== NOL11 – Nucleolar protein 11, Chlorocebus sabaeus ==

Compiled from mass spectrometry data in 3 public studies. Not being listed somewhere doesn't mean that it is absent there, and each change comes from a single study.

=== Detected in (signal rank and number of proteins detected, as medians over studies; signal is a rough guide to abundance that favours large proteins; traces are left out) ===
* COS-7 cells [rank 2700 of 7900 (1 study)]
* Vero E6 cells (Chlorocebus sabaeus with Severe acute respiratory syndrome coronavirus 2) [rank 2600 of 5200 (2 studies, 2100 to 3200)]
* Vero E6 cells [rank 2800 of 5100 (2 studies, 2600 to 3100)]